Glycine max EU4 – Urease

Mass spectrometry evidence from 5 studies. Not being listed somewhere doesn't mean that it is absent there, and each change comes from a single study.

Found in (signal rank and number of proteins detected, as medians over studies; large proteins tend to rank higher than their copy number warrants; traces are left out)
- root  no. 89 of 5500 (1 study)
- seed  no. 81 of 3500 (1 study)
- tofu  no. 59 of 1300 (1 study)
- miso (microbial community with Glycine max)  no. 60 of 1200 (1 study)
- alternative protein food  no. 120 of 4300 (1 study)
- radicle  no. 110 of 3100 (1 study)
- tempeh (microbial community with Glycine max)  no. 120 of 1100 (1 study)